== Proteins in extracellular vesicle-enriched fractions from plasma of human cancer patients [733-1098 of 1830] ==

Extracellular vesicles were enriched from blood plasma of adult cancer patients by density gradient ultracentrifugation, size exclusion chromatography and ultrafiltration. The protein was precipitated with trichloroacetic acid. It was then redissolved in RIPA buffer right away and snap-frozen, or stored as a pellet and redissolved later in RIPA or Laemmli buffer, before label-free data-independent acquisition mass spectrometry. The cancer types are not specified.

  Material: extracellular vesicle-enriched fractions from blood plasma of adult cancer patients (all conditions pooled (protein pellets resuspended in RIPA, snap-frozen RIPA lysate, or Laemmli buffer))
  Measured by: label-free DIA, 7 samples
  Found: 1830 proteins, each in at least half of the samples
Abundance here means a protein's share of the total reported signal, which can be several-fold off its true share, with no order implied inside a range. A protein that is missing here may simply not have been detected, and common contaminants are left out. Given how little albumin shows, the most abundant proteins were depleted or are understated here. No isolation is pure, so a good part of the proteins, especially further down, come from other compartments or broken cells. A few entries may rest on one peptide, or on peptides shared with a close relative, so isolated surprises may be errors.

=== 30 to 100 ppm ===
Gene	Annotated in
ABCB6	cell membrane and mitochondrion
ABCG2	cell membrane and apical cell membrane
ACADVL	mitochondrion
ACE	cell membrane and cytoplasm
ACHE	synapse and secreted
ACLY	cytoplasm and cytosol
ACP1	cytoplasm
ACSL4	mitochondrion and peroxisome
AHNAK	nucleus
AIDA	
ALDH9A1	cytoplasm and cytosol
ALOX12	cytoplasm and cytosol
AMPD2	
ANG	secreted and nucleus
AOC3	cell membrane
AP2S1	cell membrane and membrane
APEH	cytoplasm
APLP1	cell membrane and cytoplasm
APOA2	secreted
APOC4	secreted
APOM	secreted
APRT	cytoplasm
AQP1	cell membrane
ARHGAP45	cytoplasm and cell projection
ARRB1	cytoplasm and nucleus
ASH1L	nucleus and cell junction
ATP2A2	endoplasmic reticulum and sarcoplasmic reticulum membrane
ATP2B1	cell membrane and basolateral cell membrane
ATP6AP1	endoplasmic reticulum and cytoplasmic vesicle
ATP7A	Golgi and cell membrane
AZGP1	secreted
B4GALT1	Golgi and cell membrane
BAIAP2	cytoplasm and membrane
BLVRA	cytoplasm and cytosol
BST1	cell membrane
BST2	Golgi and cell membrane
C6	secreted and target cell membrane
C7	secreted and target cell membrane
CALM1/CALM2/CALM3	cytoplasm and cytoskeleton
CALR	endoplasmic reticulum and cytoplasm
CAMP	secreted and vesicle
CAND1	cytoplasm and nucleus
CAPG	nucleus and cytoplasm
CAPZA2	
CASP3	cytoplasm
CBR1	cytoplasm
CCM2	cytoplasm
CCT2	cytoplasm
CCT6A	cytoplasm
CCT8	cytoplasm and cytoskeleton
CD48	cell membrane and membrane raft
CD55	cell membrane and secreted
CD81	cell membrane and basolateral cell membrane
CDH5	cell junction and adherens junction
CEMIP	nucleus and cytoplasm
CFHR1	secreted
CFHR5	secreted
CFI	secreted and extracellular space
CHMP1B	cytoplasm and cytosol
CIB1	membrane and cell membrane
CLC	cytoplasm and cytosol
CLEC1B	membrane
CLEC4M	cell membrane and secreted
COL3A1	secreted and extracellular space
COL4A1	secreted and extracellular space
COL6A6	secreted and extracellular space
COMP	secreted and extracellular space
CRIP2	
CRTAC1	secreted and extracellular space
CSRP1	nucleus
CST3	secreted
CTNNA1	cytoplasm and cytoskeleton
CTNNB1	cytoplasm and nucleus
CTSG	cell membrane and cytoplasmic granule
CYBB	cell membrane
CYRIB	membrane and mitochondrion
DAAM1	cytoplasm and cytoskeleton
DBNL	cytoplasm and cytoskeleton
DCTN2	cytoplasm and cytoskeleton
DDOST	endoplasmic reticulum
DECR1	mitochondrion
DIAPH1	cell membrane and cell projection
DIP2B	cell projection and dendrite
DLST	mitochondrion and nucleus
DNAH6	cytoplasm and cytoskeleton
DNAJC3	endoplasmic reticulum
DNM1L	cytoplasm and cytosol
DPP3	cytoplasm and cytosol
DYNC1I2	cytoplasm and cytoskeleton
DYSF	cell membrane and sarcolemma
EEF1D	nucleus
EEFSEC	cytoplasm and nucleus
EHD2	cell membrane and membrane
EIF2S1	cytoplasm and stress granule
EIF5A	cytoplasm and nucleus
ENO2	cytoplasm and cell membrane
EPS8	cytoplasm and cell cortex
ERP29	endoplasmic reticulum and melanosome
ERP44	endoplasmic reticulum
EVI2B	membrane
FAH	
FCAR	cell membrane and secreted
FCGR1A	cell membrane
FCN3	secreted
FGL1	secreted
FMNL1	cytoplasm and cell membrane
FSCN1	cytoplasm and cytosol
FTL	cytoplasmic vesicle and autophagosome
FYB1	cytoplasm and nucleus
FYN	cytoplasm and nucleus
GARS1	cytoplasm and cell projection
GCLM	
GDI1	cytoplasm and Golgi
GNA11	cell membrane and cytoplasm
GNB2	cytoplasm and perinuclear region
GPRC5B	cell membrane and cytoplasmic vesicle membrane
GPX1	cytoplasm and mitochondrion
GRHPR	
GSS	
GSTP1	cytoplasm and mitochondrion
GYG1	cytoplasm and nucleus
HADHA	mitochondrion
HAPLN1	secreted and extracellular space
HBG2	
HEBP1	cytoplasm
HINT1	cytoplasm and nucleus
HLA-C	cell membrane and endoplasmic reticulum
HPCAL1	membrane
HSD17B12	endoplasmic reticulum
HSPA4	cytoplasm
HSPA9	mitochondrion and nucleus
IGHA2	secreted and cell membrane
IGHG4	secreted and cell membrane
IGHV1-18	secreted and cell membrane
IGHV1-46	secreted and cell membrane
IGHV3-38-3	secreted and cell membrane
IGHV3-64	secreted and cell membrane
IGHV3-73	secreted and cell membrane
IGKV2D-29/IGKV2-29	secreted and cell membrane
IGLV10-54	secreted and cell membrane
IGLV3-19	secreted and cell membrane
IGLV6-57	secreted and cell membrane
IL17RA	cell membrane and secreted
INF2	cytoplasm and perinuclear region
IQGAP2	
ITGAV	cell membrane and cell junction
JAM3	cell membrane and cell junction
KCTD12	presynaptic cell membrane and postsynaptic cell membrane
KIF2A	cytoplasm and cytoskeleton
KLKB1	secreted
KRIT1	cytoplasm and cytoskeleton
LAMA5	secreted and extracellular space
LAMB2	secreted and extracellular space
LAMP2	lysosome and endosome membrane
LAMTOR1	lysosome and late endosome membrane
LANCL1	cytoplasm and cell membrane
LCP2	cytoplasm
LMAN2	endoplasmic reticulum and Golgi
LRBA	cell membrane and endoplasmic reticulum
LSR	cell membrane and cell junction
LY6G6F	cell membrane
M6PR	lysosome
MAN1A1	Golgi
MAPK1	cytoplasm and cytoskeleton
MAPRE2	cytoplasm and cytoskeleton
MCAM	membrane
MDH2	mitochondrion
ME2	mitochondrion
MGLL	cytoplasm and cytosol
MINDY1	
MLEC	endoplasmic reticulum
MUC6	secreted
MYLK	cytoplasm and cell projection
NAGK	
NAP1L4	nucleus and cytoplasm
NAPG	membrane and Golgi
NCBP2AS2	
NCKAP1	cell membrane and cell projection
NECTIN2	cell membrane
NNT	mitochondrion
NOTCH1	cell membrane and late endosome membrane
NPTN	cell membrane and postsynaptic density
NRP1	secreted and mitochondrion
NUTF2	cytoplasm and cytosol
ORM1	secreted
OSTF1	cytoplasm
P2RX1	cell membrane
PA2G4	cytoplasm and nucleus
PAICS	
PARK7	cell membrane and cytoplasm
PCBP1	nucleus and cytoplasm
PDIA4	endoplasmic reticulum and melanosome
PEAR1	cell membrane and cell projection
PFKP	cytoplasm
PGM1	cytoplasm
PHB1	mitochondrion and nucleus
PHB2	mitochondrion and cytoplasm
PI4K2A	Golgi and membrane raft
PIK3CA	
PLSCR4	cell membrane and nucleus
PLXNB2	cell membrane
PPP2CB/PPP2CA	cytoplasm and nucleus
PPP3CA	cytoplasm and cell membrane
PRDX3	mitochondrion and cytoplasm
PRDX5	mitochondrion and cytoplasm
PRKAR2B	cytoplasm and cell membrane
PSMA3	cytoplasm and nucleus
PSMB6	cytoplasm and nucleus
PSMB8	cytoplasm and nucleus
PSMB9	cytoplasm and nucleus
PSMC1	cytoplasm and nucleus
PSMD11	nucleus and cytoplasm
PSMD13	
PSMD2	
PSMD8	
PSME2	
PTPRA	cell membrane and cell junction
PTPRZ1	cell membrane and secreted
PYGB	
PZP	secreted
RAB18	endoplasmic reticulum and Golgi
RAB27A	membrane and melanosome
RAB2A	endoplasmic reticulum and melanosome
RAB37	cytoplasmic vesicle and cell projection
RAB4A	membrane and cytoplasm
RAB5A	cell membrane and early endosome membrane
RAB9A/RAB9B	cell membrane and endoplasmic reticulum
RAD23B	nucleus and cytoplasm
RASA3	cell membrane
RASAL3	cytoplasm and cell cortex
RASGRP2	cytoplasm and cytosol
RASIP1	cytoplasm and perinuclear region
RDH11	endoplasmic reticulum
RELL1	cell membrane
RFTN1	cell membrane and cytoplasm
RHEB	endomembrane system and lysosome
RHOA	cell membrane and cytoplasm
RHOF	cell membrane and cytoplasm
ROCK1	cytoplasm and cytoskeleton
RPL7	cytoplasm
RPN1	endoplasmic reticulum and melanosome
RPSA2/RPSA	cell membrane and cytoplasm
SACM1L	endoplasmic reticulum and Golgi
SAR1A	endoplasmic reticulum and Golgi
SARS1	cytoplasm and nucleus
SEC22B	endoplasmic reticulum and Golgi
SEPTIN6	cytoplasm and cytoskeleton
SEPTIN7	cytoplasm and chromosome
SERPINB6	cytoplasm
SERPINB9	cytoplasm
SERPINE1	secreted
SERPINE2	secreted and extracellular space
SFTPD	secreted and extracellular space
SHANK3	cytoplasm and postsynaptic density
SIRPA	membrane
SKAP2	cytoplasm
SLC16A1	cell membrane and basolateral cell membrane
SLC40A1	cell membrane and basolateral cell membrane
SMIM5	membrane
SNAP29	cytoplasm and Golgi
SOD1	cytoplasm and nucleus
STK24	cytoplasm and nucleus
STK26	cytoplasm and Golgi
SVIP	membrane and smooth endoplasmic reticulum membrane
SYK	cell membrane and cytoplasm
SYPL1	cytoplasmic vesicle membrane and melanosome
TAOK3	cytoplasm and cell membrane
TBXA2R	cell membrane
TBXAS1	endoplasmic reticulum
THBS2	
TIMP3	secreted and extracellular space
TINAGL1	secreted
TLNRD1	
TM4SF1	membrane
TM9SF2	endosome membrane and Golgi
TMEM63B	cell membrane and endoplasmic reticulum
TMSB4X	cytoplasm and cytoskeleton
TPM1	cytoplasm and cytoskeleton
TPT1	cytoplasm
UBA1	cytoplasm and mitochondrion
UGGT1	endoplasmic reticulum
USP14	cytoplasm and cell membrane
USP5	cytoplasm and stress granule
VAMP7	cytoplasmic vesicle and secretory vesicle membrane
VAMP8	lysosome and early endosome membrane
VCAM1	cell membrane and secreted
VDAC1	mitochondrion and cell membrane
VDAC2	mitochondrion and membrane
VIM	cytoplasm and cytoskeleton
VNN1	cell membrane
VPS29	cytoplasm and membrane
VPS35	cytoplasm and membrane
VPS37C	late endosome membrane
VPS4B	late endosome membrane
VSIR	cell membrane
VTI1B	early endosome membrane and late endosome membrane
WARS1	cytoplasm
WAS	cytoplasm and cytoskeleton
WDR44	cytoplasm and cytosol
YES1	cell membrane and cytoplasm
YKT6	cytoplasm and cytosol

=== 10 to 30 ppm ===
Symbol	Annotated in
AARS1	cytoplasm and nucleus
ACAT2	cytoplasm and cytosol
ALDH1A1	cytoplasm and cytosol
AP1B1	Golgi and cytoplasmic vesicle
ASPN	secreted and extracellular space
ATP5PO	mitochondrion
BLMH	cytoplasm and cytoplasmic granule
BPI	secreted and cytoplasmic granule membrane
C8G	secreted and target cell membrane
CAPNS1	cytoplasm and cell membrane
CCT6B	cytoplasm
CD101	membrane
CEMIP2	cell membrane
CISD2	endoplasmic reticulum and mitochondrion
CLIP1	cytoplasm and cytoskeleton
COL28A1	secreted and extracellular space
CTSW	endoplasmic reticulum
CXCR1	cell membrane
DDB1	cytoplasm and nucleus
DOK2	
ECM1	secreted and extracellular space
ENG	cell membrane
ETF1	cytoplasm
ETFB	mitochondrion
FETUB	secreted
GFUS	
HCLS1	membrane and cytoplasm
IGKV1-8	secreted and cell membrane
IGLV3-27	secreted and cell membrane
LRRC25	membrane and cytoplasm
LRRC32	cell membrane and cell surface
LRRC57	membrane
MAPK3	cytoplasm and nucleus
MGAM	apical cell membrane
MMP25	cell membrane and secreted
NAP1L1	nucleus and melanosome
NIBAN1	cytoplasm and membrane
NOTCH4	cell membrane and nucleus
OXSR1	cytoplasm
PAK2	cytoplasm and nucleus
PGM2	cytoplasm and cytosol
PRKCSH	endoplasmic reticulum
PSMA5	cytoplasm and nucleus
PSMD14	
RANBP2	nucleus and nuclear pore complex
RPS3A	cytoplasm and nucleus
SCAMP2	Golgi and recycling endosome membrane
SEC11A	endoplasmic reticulum
SERINC1	endoplasmic reticulum
SERPINH1	endoplasmic reticulum
SIRPB1	cell membrane
SLC12A6	cell membrane and basolateral cell membrane
TEK	cell membrane and cell junction
TESC	nucleus and cytoplasm
TMC6	endoplasmic reticulum and Golgi
TMED10	endoplasmic reticulum and Golgi
TOLLIP	cytoplasm and endosome
TOM1L2	
TSPAN7	membrane
TWF2	cytoplasm and cytoskeleton
UBE2K	cytoplasm
UQCRC1	mitochondrion
UQCRC2	mitochondrion
VPS4A	late endosome membrane and midbody
YARS1	cytoplasm and nucleus